== Lipopolysaccharide core biosynthesis protein WaaS (waaS), Escherichia coli ==

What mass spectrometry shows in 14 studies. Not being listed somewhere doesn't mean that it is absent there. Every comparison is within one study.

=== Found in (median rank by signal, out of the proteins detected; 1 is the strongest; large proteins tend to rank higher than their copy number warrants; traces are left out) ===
cultured cells (Escherichia coli with Escherichia virus T7) [rank 1100 of 2700 (1 study)]
cultured cells [rank 1300 of 2500 (9 studies, middle half 1200 to 1500)]

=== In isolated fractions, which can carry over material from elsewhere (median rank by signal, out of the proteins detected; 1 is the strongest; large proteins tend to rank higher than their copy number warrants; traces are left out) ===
cultured cells, membrane vesicles, gradient fraction 5 [rank 190 of 2000 (1 study)]
cultured cells, membrane vesicles, gradient fraction 4 [rank 220 of 2000 (1 study)]
cultured cells, membrane vesicles, gradient fraction 6 [rank 220 of 2000 (1 study)]
cultured cells, membranes [rank 280 of 2000 (1 study)]
cultured cells, membrane vesicles, gradient fraction 7 [rank 300 of 2000 (1 study)]
cultured cells, membrane vesicles, gradient fraction 3 [rank 280 of 1600 (1 study)]
cultured cells, membrane vesicles, gradient fraction 11 [rank 330 of 1900 (1 study)]
cultured cells, membrane vesicles, gradient fraction 8 [rank 380 of 2000 (1 study)]

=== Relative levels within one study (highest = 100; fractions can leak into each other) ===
fractions of cultured cells: membrane vesicles, gradient fraction 4 100, membrane vesicles, gradient fraction 5 98, membrane vesicles, gradient fraction 6 84, membrane vesicles, gradient fraction 3 72, down to membrane vesicles 46

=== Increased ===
Escherichia coli K-12 MG1655 cells grown in Gutnick minimal medium and nitrogen-starved for 24 h | hfq deletion vs wild type | 1.5x (n=3)

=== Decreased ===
Escherichia coli K-12 cells | editing-deficient IleRS vs wild-type IleRS, both with clpB deletion and valine added | 1.7x (n=4)
Escherichia coli K-12 cells | editing-deficient IleRS vs wild-type IleRS, both with clpB deletion and norvaline added | 1.7x (n=4)
Escherichia coli K-12 cells | valine added vs no addition, editing-deficient IleRS with clpB deletion | 1.7x (n=4)
Escherichia coli K-12 cells | norvaline added vs no addition, editing-deficient IleRS with clpB deletion | 1.9x (n=4); this study has 2 more such comparisons
Escherichia coli K-12 MG1655 cells grown in MOPS glucose minimal medium | fur deletion vs wild type, aerobic growth | 3x (n=3)
Escherichia coli BW25113 cells grown in Mueller Hinton broth, exponential phase | tolC ybjP double deletion vs wild type, exponential phase | 1.7x (n=3)